== Protein changes in PSTK-knockout versus wild-type human HT-1080 cells (rows 1–142 of 426) ==

PSTK is required to make selenocysteine-charged tRNA, so knocking it out prevents synthesis of selenoproteins, including the ferroptosis guardian GPX4 and thioredoxin reductase. Knockout and parental HT-1080 fibrosarcoma cells were compared without further treatment. Both were grown with the ferroptosis inhibitor liproxstatin-1.

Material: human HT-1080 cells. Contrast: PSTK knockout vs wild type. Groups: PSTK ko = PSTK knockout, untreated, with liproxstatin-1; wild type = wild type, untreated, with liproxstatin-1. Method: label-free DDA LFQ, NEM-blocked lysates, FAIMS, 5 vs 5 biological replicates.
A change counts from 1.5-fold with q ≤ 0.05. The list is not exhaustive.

Of 4243 proteins tested, 244 were higher and 182 lower in “PSTK ko” than in “wild type”.

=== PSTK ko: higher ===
HSD11B1 (11-beta-hydroxysteroid dehydrogenase 1) [P28845]: 30-fold, q=1e-05; ALDH1L1 (Cytosolic 10-formyltetrahydrofolate dehydrogenase) [O75891]: 11-fold, q=5e-05; TRIM16 (Tripartite motif-containing protein 16) [O95361]: 9.8-fold, q=9e-06; NCK2 (Cytoplasmic protein NCK2) [O43639]: 8.9-fold, q=1e-05; DYSF (Dysferlin) [O75923]: 7.2-fold, q=0.004; TRAF1 (TNF receptor-associated factor 1) [Q13077]: 6.6-fold, q=3e-05; HMOX1 (Heme oxygenase 1) [P09601]: 5.7-fold, q=5e-06; IQGAP3 (Ras GTPase-activating-like protein IQGAP3) [Q86VI3]: 5.4-fold, q=0.001; AKR1C3 (Aldo-keto reductase family 1 member C3) [P42330]: 5.3-fold, q=2e-06; ALAS1 (5-aminolevulinate synthase, non-specific, mitochondrial) [P13196]: 4.9-fold, q=0.0002; ERAP2 (Endoplasmic reticulum aminopeptidase 2) [Q6P179]: 4.8-fold, q=6e-05; DNM1 (Dynamin-1) [Q05193]: 4.8-fold, q=0.0003; CIT (Citron Rho-interacting kinase) [O14578]: 4.5-fold, q=0.01; CD82 (CD82 antigen) [P27701]: 4.2-fold, q=0.0003; MYO10 (Unconventional myosin-X) [Q9HD67]: 4.2-fold, q=4e-05; TRIP11 (Thyroid receptor-interacting protein 11) [Q15643]: 4.2-fold, q=0.007; CYP20A1 (Cytochrome P450 20A1) [Q6UW02]: 4.1-fold, q=0.008; GSTM3 (Glutathione S-transferase Mu 3) [P21266]: 4.1-fold, q=0.0008; STARD13 (StAR-related lipid transfer protein 13) [Q9Y3M8]: 3.5-fold, q=0.002; FAH (Fumarylacetoacetase) [P16930]: 3.5-fold, q=1e-05; RELCH (RAB11-binding protein RELCH) [Q9P260]: 3.4-fold, q=0.003; ERAP1 (Endoplasmic reticulum aminopeptidase 1) [Q9NZ08]: 3.4-fold, q=1e-06; NQO1 (NAD(P)H dehydrogenase [quinone] 1) [P15559]: 3.3-fold, q=3e-07; TRPM4 (Transient receptor potential cation channel subfamily M member 4) [Q8TD43]: 3.3-fold, q=0.002; GCLM (Glutamate--cysteine ligase regulatory subunit) [P48507]: 3.2-fold, q=3e-07; ANKRD44 (Serine/threonine-protein phosphatase 6 regulatory ankyrin repeat subunit B) [Q8N8A2]: 3.1-fold, q=0.02; SERPINB2 (Plasminogen activator inhibitor 2) [P05120]: 3-fold, q=0.0002; PRKD3 (Serine/threonine-protein kinase D3) [O94806]: 2.9-fold, q=0.0007; LACTB (Serine beta-lactamase-like protein LACTB, mitochondrial) [P83111]: 2.9-fold, q=0.007.
H6PD (GDH/6PGL endoplasmic bifunctional protein) [O95479]: 2.9-fold, q=0.0007; TAGLN3 (Transgelin-3) [Q9UI15]: 2.9-fold, q=0.02; PNKP (Bifunctional polynucleotide phosphatase/kinase) [Q96T60]: 2.9-fold, q=0.01; NRP2 (Neuropilin-2) [O60462]: 2.8-fold, q=0.03; RASA1 (Ras GTPase-activating protein 1) [P20936]: 2.8-fold, q=7e-06; ALDH3A2 (Aldehyde dehydrogenase family 3 member A2) [P51648]: 2.8-fold, q=0.0004; NAGLU (Alpha-N-acetylglucosaminidase) [P54802]: 2.7-fold, q=0.008; KIAA1217 (Sickle tail protein homolog) [Q5T5P2]: 2.7-fold, q=0.01; CWF19L1 (CWF19-like protein 1) [Q69YN2]: 2.7-fold, q=0.001; SPRY4 (Protein sprouty homolog 4) [Q9C004]: 2.6-fold, q=5e-05; SLFN5 (Schlafen family member 5) [Q08AF3]: 2.6-fold, q=0.0002; ROCK1 (Rho-associated protein kinase 1) [Q13464]: 2.6-fold, q=0.01; NF1 (Neurofibromin) [P21359]: 2.5-fold, q=0.002; HPCAL1/HPCA (Hippocalcin-like protein 1) [P37235]: 2.5-fold, q=0.003; FMNL2 (Formin-like protein 2) [Q96PY5]: 2.5-fold, q=0.002; HDHD2 (Haloacid dehalogenase-like hydrolase domain-containing protein 2) [Q9H0R4]: 2.5-fold, q=0.03; GCLC (Glutamate--cysteine ligase catalytic subunit) [P48506]: 2.4-fold, q=0.001; COX15 (Heme A synthase COX15) [Q7KZN9]: 2.4-fold, q=5e-06; LMF2 (Lipase maturation factor 2) [Q9BU23]: 2.4-fold, q=0.0001; PTX3 (Pentraxin-related protein PTX3) [P26022]: 2.4-fold, q=0.009; NEK9 (Serine/threonine-protein kinase Nek9) [Q8TD19]: 2.4-fold, q=0.0003; TMEM205 (Transmembrane protein 205) [Q6UW68]: 2.3-fold, q=0.0002; COG3 (Conserved oligomeric Golgi complex subunit 3) [Q96JB2]: 2.3-fold, q=0.01; AARS2 (Alanine--tRNA ligase, mitochondrial) [Q5JTZ9]: 2.3-fold, q=0.006; COG2 (Conserved oligomeric Golgi complex subunit 2) [Q14746]: 2.3-fold, q=0.02; IKBKG (NF-kappa-B essential modulator) [Q9Y6K9]: 2.3-fold, q=0.01; CYLD (Ubiquitin carboxyl-terminal hydrolase CYLD) [Q9NQC7]: 2.3-fold, q=0.02; DIAPH3 (Protein diaphanous homolog 3) [Q9NSV4]: 2.3-fold, q=0.01; SEMA7A (Semaphorin-7A) [O75326]: 2.3-fold, q=0.005.
MYH16 (Putative uncharacterized protein MYH16) [Q9H6N6]: 2.2-fold, q=2e-05; LCP1 (Plastin-2) [P13796]: 2.2-fold, q=3e-07; APOBEC3B (DNA dC->dU-editing enzyme APOBEC-3B) [Q9UH17]: 2.2-fold, q=5e-05; ASL (Argininosuccinate lyase) [P04424]: 2.2-fold, q=0.003; ECI2 (Enoyl-CoA delta isomerase 2) [O75521]: 2.2-fold, q=0.003; ACOT8 (Acyl-coenzyme A thioesterase 8) [O14734]: 2.2-fold, q=0.0003; ACAA1 (3-ketoacyl-CoA thiolase, peroxisomal) [P09110]: 2.2-fold, q=4e-05; CCNY (Cyclin-Y) [Q8ND76]: 2.2-fold, q=0.02; TRPV2 (Transient receptor potential cation channel subfamily V member 2) [Q9Y5S1]: 2.2-fold, q=8e-06; ANKH (Mineralization regulator ANKH) [Q9HCJ1]: 2.1-fold, q=0.04; SMTN (Smoothelin) [P53814]: 2.1-fold, q=0.01; NOTCH2 (Neurogenic locus notch homolog protein 2) [Q04721]: 2.1-fold, q=0.02; RAB8B (Ras-related protein Rab-8B) [Q92930]: 2.1-fold, q=0.03.

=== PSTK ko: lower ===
NDUFB4 (NADH dehydrogenase [ubiquinone] 1 beta subcomplex subunit 4) [O95168]: 19-fold, q=0.005; COL6A3 (Collagen alpha-3(VI) chain) [P12111]: 12-fold, q=7e-07; DHRS2 (Dehydrogenase/reductase SDR family member 2, mitochondrial) [Q13268]: 8.9-fold, q=1e-09; RAD50 (DNA repair protein RAD50) [Q92878]: 7.6-fold, q=0.0005; ENPP1 (Ectonucleotide pyrophosphatase/phosphodiesterase family member 1) [P22413]: 4.4-fold, q=0.0009; CD59 (CD59 glycoprotein) [P13987]: 4.4-fold, q=0.0008; EPS8 (Epidermal growth factor receptor kinase substrate 8) [Q12929]: 4.2-fold, q=6e-05; HSPA4L (Heat shock 70 kDa protein 4L) [O95757]: 4-fold, q=2e-05; UAP1L1 (UDP-N-acetylhexosamine pyrophosphorylase-like protein 1) [Q3KQV9]: 3.8-fold, q=2e-05; PELP1 (Proline-, glutamic acid- and leucine-rich protein 1) [Q8IZL8]: 3.8-fold, q=7e-06; SELENOO (Protein adenylyltransferase SelO, mitochondrial) [Q9BVL4]: 3.7-fold, q=0.0001; MPST (3-mercaptopyruvate sulfurtransferase) [P25325]: 3.4-fold, q=0.0008; S100A2 (Protein S100-A2) [P29034]: 3.3-fold, q=0.0005; AHNAK2 (Protein AHNAK2) [Q8IVF2]: 3.2-fold, q=2e-06; STK38L (Serine/threonine-protein kinase 38-like) [Q9Y2H1]: 3.1-fold, q=0.006; TTC38 (Tetratricopeptide repeat protein 38) [Q5R3I4]: 3-fold, q=0.0005; PDHA1 (Pyruvate dehydrogenase E1 component subunit alpha, somatic form, mitochondrial) [P08559]: 3-fold, q=0.003; CHID1 (Chitinase domain-containing protein 1) [Q9BWS9]: 3-fold, q=0.005; HSD17B12 (Very-long-chain 3-oxoacyl-CoA reductase) [Q53GQ0]: 3-fold, q=5e-06; SLC25A4 (ADP/ATP translocase 1) [P12235]: 2.8-fold, q=6e-05; FTL (Ferritin light chain) [P02792]: 2.7-fold, q=0.0005.
GLYR1 (Cytokine-like nuclear factor N-PAC) [Q49A26]: 2.7-fold, q=0.01; H1-10 (Histone H1.10) [Q92522]: 2.7-fold, q=3e-05; WDR18 (WD repeat-containing protein 18) [Q9BV38]: 2.7-fold, q=2e-05; EFEMP1 (EGF-containing fibulin-like extracellular matrix protein 1) [Q12805]: 2.7-fold, q=0.0003; DPP7 (Dipeptidyl peptidase 2) [Q9UHL4]: 2.7-fold, q=0.03; RPL22L1 (Ribosomal protein eL22-like) [Q6P5R6]: 2.7-fold, q=4e-06; TFAM (Transcription factor A, mitochondrial) [Q00059]: 2.6-fold, q=0.03; NIBAN2 (Protein Niban 2) [Q96TA1]: 2.6-fold, q=1e-05; H1-0 (Histone H1.0) [P07305]: 2.6-fold, q=1e-05; SSX1 (Protein SSX1) [Q16384]: 2.6-fold, q=0.0003; MARCKSL1 (MARCKS-related protein) [P49006]: 2.5-fold, q=0.0005; GSTM1 (Glutathione S-transferase Mu 1) [P09488]: 2.5-fold, q=0.001; TRIM21 (E3 ubiquitin-protein ligase TRIM21) [P19474]: 2.5-fold, q=0.0004; ITPK1 (Inositol-tetrakisphosphate 1-kinase) [Q13572]: 2.5-fold, q=0.005; TEX10 (Testis-expressed protein 10) [Q9NXF1]: 2.5-fold, q=2e-06; MANF (Mesencephalic astrocyte-derived neurotrophic factor) [P55145]: 2.4-fold, q=0.009; USP22/USP27X (Ubiquitin carboxyl-terminal hydrolase 22) [Q9UPT9]: 2.4-fold, q=0.004; SLC25A22 (Mitochondrial glutamate carrier 1) [Q9H936]: 2.4-fold, q=6e-05; MID1 (E3 ubiquitin-protein ligase Midline-1) [O15344]: 2.4-fold, q=0.03; PRDX2 (Peroxiredoxin-2) [P32119]: 2.4-fold, q=1e-06; DIPK2A (Divergent protein kinase domain 2A) [Q8NDZ4]: 2.3-fold, q=0.003.
KYAT1 (Kynurenine--oxoglutarate transaminase 1) [Q16773]: 2.3-fold, q=0.05; GPC1 (Glypican-1) [P35052]: 2.2-fold, q=0.0005; HMCES (Abasic site processing protein HMCES) [Q96FZ2]: 2.2-fold, q=0.001; SPARC (SPARC) [P09486]: 2.2-fold, q=0.0002; GSDMD (Gasdermin-D) [P57764]: 2.2-fold, q=0.01; USP19 (Ubiquitin carboxyl-terminal hydrolase 19) [O94966]: 2.2-fold, q=0.02; ZNF22 (Zinc finger protein 22) [P17026]: 2.2-fold, q=0.0007; SPTY2D1 (Protein SPT2 homolog) [Q68D10]: 2.2-fold, q=0.003; FDFT1 (Squalene synthase) [P37268]: 2.1-fold, q=0.005; ATPAF1 (ATP synthase mitochondrial F1 complex assembly factor 1) [Q5TC12]: 2.1-fold, q=0.01; UBAC1 (Ubiquitin-associated domain-containing protein 1) [Q9BSL1]: 2.1-fold, q=0.02; EPS8L2 (Epidermal growth factor receptor kinase substrate 8-like protein 2) [Q9H6S3]: 2.1-fold, q=0.03; ATP6V1G1/ATP6V1G2 (V-type proton ATPase subunit G 1) [O75348]: 2-fold, q=0.01; RPAP2 (Putative RNA polymerase II subunit B1 CTD phosphatase RPAP2) [Q8IXW5]: 2-fold, q=0.008; HELLS (Lymphoid-specific helicase) [Q9NRZ9]: 2-fold, q=0.0008; NHLRC2 (NHL repeat-containing protein 2) [Q8NBF2]: 2-fold, q=0.04; CRIP2 (Cysteine-rich protein 2) [P52943]: 2-fold, q=0.008; RRP8 (Ribosomal RNA-processing protein 8) [O43159]: 2-fold, q=0.007; POLRMT (DNA-directed RNA polymerase, mitochondrial) [O00411]: 2-fold, q=0.03; TXLNA (Alpha-taxilin) [P40222]: 2-fold, q=0.03; KIF22 (Kinesin-like protein KIF22) [Q14807]: 2-fold, q=0.05.
BEND3 (BEN domain-containing protein 3) [Q5T5X7]: 2-fold, q=0.04; TTC27 (Tetratricopeptide repeat protein 27) [Q6P3X3]: 2-fold, q=0.002; RRM1 (Ribonucleoside-diphosphate reductase large subunit) [P23921]: 2-fold, q=6e-06; ITPRIP (Inositol 1,4,5-trisphosphate receptor-interacting protein) [Q8IWB1]: 2-fold, q=0.002; ITGA6 (Integrin alpha-6) [P23229]: 2-fold, q=0.0005; CEBPB (CCAAT/enhancer-binding protein beta) [P17676]: 2-fold, q=0.0003; ELF1 (ETS-related transcription factor Elf-1) [P32519]: 1.9-fold, q=0.03; LRRC8A (Volume-regulated anion channel subunit LRRC8A) [Q8IWT6]: 1.9-fold, q=0.003.

Several classic NRF2 antioxidant-response targets are raised in the knockout, including heme oxygenase 1, NQO1, GCLM, AKR1C3 and GSTM3, consistent with oxidative stress from losing selenoproteins. The mitochondrial selenoprotein SELENOO is lower. The knockout is a separately derived line, so large changes without an obvious redox link, such as those in HSD11B1 or COL6A3, may partly reflect clonal differences.